## Guanine nucleotide exchange factor subunit RIC1 (RIC1), Homo sapiens

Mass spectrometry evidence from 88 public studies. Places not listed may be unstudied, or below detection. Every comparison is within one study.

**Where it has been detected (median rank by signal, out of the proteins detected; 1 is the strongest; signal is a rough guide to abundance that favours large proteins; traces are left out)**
melanoma | rank 1400 of 7300 (1 study)
dental pulp stem cells | rank 1400 of 4400 (1 study)
CD8+ T cells | rank 1100 of 2600 (1 study)
induced hepatocytes | rank 2100 of 5900 (1 study)
transplanted colon organoids | rank 1900 of 4700 (1 study)
colon goblet cells | rank 2400 of 6800 (1 study)
D283 Med cells | rank 2800 of 9600 (1 study)
colorectal tumor | rank 3000 of 10000 (1 study)
mesenchymal stem cells | rank 2700 of 6900 (2 studies, 2600 to 2700)
heart left ventricle | rank 2400 of 5500 (1 study)
Huh7 cells | rank 3400 of 9800 (3 studies, 760 to 6300)
peripheral blood leukemia cells | rank 2700 of 5500 (1 study)
peripheral blood AML blasts | rank 2800 of 5500 (1 study)
OV81.2 cells | rank 3300 of 7200 (1 study)
OCI-Ly1 cells | rank 3500 of 7900 (1 study)
blastocyst | rank 3100 of 5800 (1 study)
NCI-H929 cells | rank 3900 of 8500 (1 study)
HMy2.C1R cells | rank 3800 of 7700 (1 study)
mesangial cells | rank 3700 of 6800 (1 study)
iPSC-derived endothelial cells | rank 3700 of 6700 (1 study)
cultured adipocytes | rank 3600 of 6000 (1 study)
colon organoids | rank 4100 of 7500 (1 study)
glioma stem cells | rank 4100 of 7000 (1 study)
iPSC-derived macrophages | rank 4700 of 9100 (1 study)
PC-3 cells | rank 4700 of 9000 (1 study)
lentoid bodies | rank 4600 of 8700 (1 study)
MM.1S cells | rank 4400 of 7600 (2 studies, 3800 to 4900)
LNCaP cells | rank 4700 of 8800 (1 study)
OV231 cells | rank 4300 of 7200 (1 study)
induced pluripotent stem cells | rank 4600 of 7900 (4 studies, 2300 to 5300)
JJN-3 cells | rank 4700 of 8400 (1 study)
giant cell tumor of bone cells | rank 4400 of 7000 (1 study)
A549 cells | rank 4400 of 7100 (2 studies, 3900 to 4900)
bone marrow mesenchymal stem cells | rank 4400 of 7100 (1 study)
U2OS cells | rank 4900 of 8700 (1 study)
A-498 cells | rank 4600 of 7400 (1 study)
HAP1 cells | rank 4400 of 6800 (2 studies, 4000 to 4800)
MRC-5 cells (Homo sapiens with Simian adenovirus Y25 with Severe acute respiratory syndrome coronavirus 2) | rank 4100 of 5900 (1 study)
LP-1 cells | rank 4900 of 8100 (1 study)
osteoblasts | rank 4600 of 7100 (1 study)
fibroblasts | rank 4800 of 7600 (1 study)
SK-MEL-28 cells | rank 5700 of 11000 (1 study)
ARPE-19 cells | rank 5100 of 8300 (1 study)
NALM-6 cells | rank 5100 of 8100 (1 study)
SK-MEL-2 cells | rank 4600 of 6600 (1 study)
embryoid bodies | rank 5600 of 9500 (1 study)
synovial membrane | rank 4800 of 7000 (1 study)
placenta barrier model | rank 4800 of 7000 (1 study)
HEK293 cells | rank 5700 of 9500 (2 studies, 4400 to 6900)
U937 cells | rank 5000 of 7300 (1 study)
OPM-2 cells | rank 5300 of 8100 (1 study)
A2780 cells | rank 5100 of 7300 (1 study)
embryonic stem cells | rank 5700 of 8900 (1 study)
foreskin fibroblasts | rank 5700 of 8800 (1 study)
lymphoma cell lines | rank 6000 of 9100 (1 study)
SH-SY5Y cells | rank 6000 of 9000 (2 studies, 5400 to 6700)
1321N1 cells | rank 6600 of 11000 (1 study)
NCI-H660 cells | rank 6300 of 9500 (1 study)
HCT116 cells | rank 7100 of 11000 (1 study)
iPSC-derived cardiomyocytes | rank 7600 of 11000 (1 study)

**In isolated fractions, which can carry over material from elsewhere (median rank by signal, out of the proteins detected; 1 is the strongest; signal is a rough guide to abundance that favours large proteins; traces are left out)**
engineered vascular tissue, ECM-enriched extract (guanidine) | rank 1000 of 7800 (1 study)
engineered vascular tissue, soluble extract | rank 1100 of 8100 (1 study)

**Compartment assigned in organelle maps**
cytosol | U2OS cells, NCI-H2009 cells, SGBS preadipocytes

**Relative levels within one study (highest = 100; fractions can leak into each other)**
thyroid cancer cells 100, stomach cancer cell lines 67, kidney cancer cell lines 65, urinary tract cancer cells 64, down to large intestine cancer cell lines 33
HCC1954 cells 100, BT-549 cells 63, HCC70 cells 44, HCC1937 cells 42, down to LCC2 cells 30

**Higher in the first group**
TGS1 knockdown vs control shRNA [human acute myeloid leukaemia cells]: 1.7x (n=3)
EBV infection (2 days) vs uninfected [primary B cells isolated from human peripheral blood and cultured]: 1.4x (n=3)
EBV infection (28 days) vs uninfected [primary B cells isolated from human peripheral blood and cultured]: 1.8x (n=3)
differentiated cells vs stem cells [differentiated epithelial cells of human colon organoids grown in vitro vs stem cells of human colon organoids grown in vitro]: 1.8x (n=3)
WEHI-092 (10 µM, 6 h) vs DMSO [human DLD-1 colorectal cancer cells]: 1.7x (n=5)
WEHI-092 (6 h) vs DMSO [human DLD-1 colorectal adenocarcinoma cells]: 1.7x (n=5)
polychromatophilic stage vs late basophilic stage [FACS-sorted erythroid cells from in vitro differentiation of human CD34+ hematopoietic stem and progenitor cells]: 1.9x (n=4)
ATP5F1B knockout vs wild type [human HEK293 cells]: 1.7x (n=3)
Ngn2-induced neurons (18 days) vs hiPSCs [human hiPSC-derived Ngn2-induced neurons vs human hiPSCs]: 2.6x (n=2)
iPSC-derived endothelial cells (day 21) vs undifferentiated iPSCs [human iPSC-derived endothelial cells vs human induced pluripotent stem cells]: 2.7x (n=3)
day 17 of differentiation vs day 0 [human induced pluripotent stem cells differentiated into keratinocytes in culture]: 1.6x (n=5)
palbociclib (7 days) vs DMSO, in serum-containing medium [human MDA-MB-231 breast cancer cells]: 1.3x (n=2)
IFN-γ (24 h) vs no IFN-γ, both with negative control siRNA [human NCI-H1944 lung adenocarcinoma cells]: 2x (n=3)
500 nM brequinar (7 days) vs DMSO [human PaTu-8902 pancreatic cancer cells]: 1.4x (n=3)
5 uM brequinar (7 days) vs DMSO [human PaTu-8902 pancreatic cancer cells]: 1.6x (n=3)

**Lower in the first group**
vemurafenib (24 h) vs untreated [human A375 melanoma cells]: 1.6x (n=3)
10 µM DUBTAC A1 (48 h) vs DMSO [human Huh7 cells]: 1.9x (n=3)
DMAG-17 (3 days) vs untreated [proliferative early-passage human IMR90 lung fibroblasts]: 2x (n=3)
day 7 of neuronal induction vs undifferentiated iPSCs [human iPSC-derived cells carrying doxycycline-inducible NGN2, cultured feeder-free]: 1.7x (n=3)
iPSC 201B7 vs parental dermal fibroblasts [human induced pluripotent stem cells 201B7 vs human dermal fibroblasts HDF1388 in culture]: 1.7x (n=3)
day 7 of neuronal differentiation vs undifferentiated iPSCs [human KOLF2.1J iPSCs differentiated into neurons in culture]: 1.6x (n=5)
day 10 of neuronal differentiation vs undifferentiated iPSCs [human KOLF2.1J iPSCs differentiated into neurons in culture]: 1.9x (n=5)
day 14 of neuronal differentiation vs undifferentiated iPSCs [human KOLF2.1J iPSCs differentiated into neurons in culture]: 2.9x (n=5)
day 21 of neuronal differentiation vs undifferentiated iPSCs [human KOLF2.1J iPSCs differentiated into neurons in culture]: 2.2x (n=5)
day 28 of neuronal differentiation vs undifferentiated iPSCs [human KOLF2.1J iPSCs differentiated into neurons in culture]: 1.7x (n=5)
differentiated vs undifferentiated, wild type [human SH-SY5Y neuroblastoma cells]: quantified only in Undiff WT (n=3)

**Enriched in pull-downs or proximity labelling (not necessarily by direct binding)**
TurboID-TMEM192 vs cytosolic TurboID-NES, both after starvation and replenishment [streptavidin pull-downs of biotinylated proteins from human Flp-In T-REx 293 cells expressing TurboID fusions]: quantified only in TMEM192 replenished (n=3)
Rab3b-APEX2 pull-down vs NES-APEX2 pull-down [streptavidin pull-downs of biotinylated proteins from human umbilical vein endothelial cells (HUVEC)]: quantified only in Rab3b-APEX2 (n=3)

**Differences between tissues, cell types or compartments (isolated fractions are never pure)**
late vs early endosomes, infected without amphotericin B [Homo sapiens A549 cells]: 4.4x lower (n=3)

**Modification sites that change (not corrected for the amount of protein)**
S1017 phosphorylation (Q4ADV7): SARS-CoV-2 infection (24 h) vs mock [human A549-ACE2 cells]: 2x higher (n=3)
S1017 phosphorylation (Q4ADV7): 10% serum (10 min) vs untreated [human cardiac myocytes (HCM) in culture]: 2.7x higher (n=4)
S1017 phosphorylation (Q4ADV7): 10% serum (10 min) vs untreated [human DLD-1 cells]: 2.4x higher (n=4)
S1017 phosphorylation (Q4ADV7): 10% serum (10 min) vs untreated [human HaCaT cells]: 9.2x higher (n=4)
S1017 phosphorylation (Q4ADV7): Salmonella infection (30 min) vs uninfected [human HCT116 cells]: 2.2x higher (n=3)
S1017 phosphorylation (Q4ADV7): Salmonella infection (2 h) vs uninfected [human HCT116 cells]: 1.9x higher (n=3)
S1017 phosphorylation (Q4ADV7): monkeypox virus infection (12 h) vs mock [human foreskin fibroblast HFF-1 cells]: 2.7x higher (n=5)
S1017 phosphorylation (Q4ADV7): monkeypox virus infection (24 h) vs mock [human foreskin fibroblast HFF-1 cells]: 3.3x higher (n=5)
S1017 phosphorylation (Q4ADV7): 10% serum (10 min) vs untreated [human ML-1 cells]: 2.6x higher (n=4)
S1017 phosphorylation (Q4ADV7): vvDD-IL2 vaccinia virus infection vs mock [human PANC-1 pancreatic carcinoma cells]: 1.4x higher (n=4)
S1017 phosphorylation (Q4ADV7): DYRK1A(WT)-SFB overexpression vs parental [human RPE-1 retinal pigment epithelial cells]: 1.4x higher (n=4)
S1017 phosphorylation (Q4ADV7): kinase-dead DYRK1A(K188R)-SFB vs wild-type DYRK1A-SFB overexpression [human RPE-1 retinal pigment epithelial cells]: 1.4x lower (n=4)
S1017 phosphorylation (Q4ADV7): differentiated adipocytes (solvent) vs preadipocytes [differentiated human SGBS adipocytes at day 12 vs human SGBS preadipocytes]: 2.5x lower (n=4)
S1017 phosphorylation (Q4ADV7): SCF (8 min) vs untreated [human skin-derived mast cells cultured from skin]: quantified only in SCF 8 min (n=3)
S1017 phosphorylation (Q4ADV7): SCF (30 min) vs untreated [human skin-derived mast cells cultured from skin]: quantified only in SCF 30 min (n=3)
S1017 phosphorylation (Q4ADV7): SCF (8 min) vs untreated [human skin-derived mast cells cultured from foreskin tissue]: quantified only in SCF 8 min (n=3)
S1017 phosphorylation (Q4ADV7): SCF (30 min) vs untreated [human skin-derived mast cells cultured from foreskin tissue]: quantified only in SCF 30 min (n=3)
S1019 phosphorylation (Q4ADV7): 30 min anti-IgM stimulation vs unstimulated, both with DMSO solvent [human BL-2 Burkitt lymphoma cells]: 1.8x higher (n=2)
S1019 phosphorylation (Q4ADV7): vvDD-IL2 vaccinia virus infection vs mock [human PANC-1 pancreatic carcinoma cells]: 1.6x higher (n=4)
S1037 phosphorylation (Q4ADV7): 30 min anti-IgM stimulation vs unstimulated, both with DMSO solvent [human BL-2 Burkitt lymphoma cells]: 1.8x higher (n=2)
S1037 phosphorylation (Q4ADV7): 10% serum (10 min) vs untreated [human cardiac myocytes (HCM) in culture]: 4.2x higher (n=4)
S1037 phosphorylation (Q4ADV7): 10% serum (10 min) vs untreated [human DLD-1 cells]: 2.2x higher (n=4)
S1037 phosphorylation (Q4ADV7): 10% serum (10 min) vs untreated [human HaCaT cells]: 8.3x higher (n=4)
S1037 phosphorylation (Q4ADV7): Salmonella infection (30 min) vs uninfected [human HCT116 cells]: 2.5x higher (n=3)
S1037 phosphorylation (Q4ADV7): Salmonella infection (2 h) vs uninfected [human HCT116 cells]: 2.2x higher (n=3)
S1037 phosphorylation (Q4ADV7): 10% serum (10 min) vs untreated [human ML-1 cells]: 5.3x higher (n=4)
S1037 phosphorylation (Q4ADV7): vvDD-IL2 vaccinia virus infection vs mock [human PANC-1 pancreatic carcinoma cells]: 1.6x higher (n=4)
S1037 phosphorylation (Q4ADV7): differentiated adipocytes (solvent) vs preadipocytes [differentiated human SGBS adipocytes at day 12 vs human SGBS preadipocytes]: 7.4x lower (n=4)
S1037 phosphorylation (Q4ADV7): SCF (8 min) vs untreated [human skin-derived mast cells cultured from skin]: 3.8x higher (n=3)
S1037 phosphorylation (Q4ADV7): SCF (30 min) vs untreated [human skin-derived mast cells cultured from skin]: 3.6x higher (n=3)
S1037 phosphorylation (Q4ADV7): SCF (8 min) vs untreated [human skin-derived mast cells cultured from foreskin tissue]: 3.8x higher (n=3)
S1037 phosphorylation (Q4ADV7): SCF (30 min) vs untreated [human skin-derived mast cells cultured from foreskin tissue]: 3.6x higher (n=3)
S1371 phosphorylation (Q4ADV7): copanlisib (24 h) vs vehicle control (24 h) [human pancreatic ductal adenocarcinoma cells]: 2.2x lower (n=3)
S1371 phosphorylation (Q4ADV7): copanlisib plus subasumstat (24 h) vs vehicle control (24 h) [human pancreatic ductal adenocarcinoma cells]: 2.4x lower (n=3)
S995 phosphorylation (Q4ADV7): okadaic acid vs untreated [human retinal pigment epithelial cells]: 1.9x higher (n=3)
T992 phosphorylation (Q4ADV7): CRP-XL (10 µg/ml, 5 min) vs resting [washed blood platelets from healthy adult volunteers]: 1.9x lower (n=5)
T992 phosphorylation (Q4ADV7): 10% serum (10 min) vs untreated [human cardiac myocytes (HCM) in culture]: 10x lower (n=4)
T992 phosphorylation (Q4ADV7): 10% serum (10 min) vs untreated [human DLD-1 cells]: 1.7x lower (n=4)
T992 phosphorylation (Q4ADV7): 10% serum (10 min) vs untreated [human HaCaT cells]: 4x lower (n=4)
T992 phosphorylation (Q4ADV7): calcium ionophore-derived EVs (30 min) vs PBS [human HMEC-1 microvascular endothelial cells]: 2.5x lower (n=3)
T992 phosphorylation (Q4ADV7): 10% serum (10 min) vs untreated [human ML-1 cells]: 72x lower (n=4)
T992 phosphorylation (Q4ADV7): cisplatin for 24 h vs untreated, V5 control cells [human OVCAR5 ovarian cancer cells]: 3.7x higher (n=4)
T992 phosphorylation (Q4ADV7): USP7 inhibitor (2 h) vs untreated [human retinal pigment epithelial cells]: 1.4x higher (n=3)
T992 phosphorylation (Q4ADV7): USP7 inhibitor (4 h) vs untreated [human retinal pigment epithelial cells]: 1.6x higher (n=2)
T992 phosphorylation (Q4ADV7): DYRK1A(WT)-SFB overexpression vs parental [human RPE-1 retinal pigment epithelial cells]: 2.3x higher (n=4)
T992 phosphorylation (Q4ADV7): kinase-dead DYRK1A(K188R)-SFB vs wild-type DYRK1A-SFB overexpression [human RPE-1 retinal pigment epithelial cells]: 2.5x lower (n=4)
T996 phosphorylation (Q4ADV7): USP7 inhibitor (2 h) vs untreated [human retinal pigment epithelial cells]: 1.3x higher (n=3)
T996 phosphorylation (Q4ADV7): USP7 inhibitor (4 h) vs untreated [human retinal pigment epithelial cells]: 1.4x higher (n=2)
T996 phosphorylation (Q4ADV7): okadaic acid vs untreated [human retinal pigment epithelial cells]: 1.4x higher (n=3)